== CL 76:6 ==

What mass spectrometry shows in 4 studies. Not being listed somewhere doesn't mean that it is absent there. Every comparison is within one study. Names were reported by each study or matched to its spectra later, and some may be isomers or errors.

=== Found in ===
BT-549 cells (Homo sapiens)  1 study
RCC4 cells (Homo sapiens)  1 study
sciatic nerve (Mus musculus)  1 study
kidney (Mus musculus)  1 study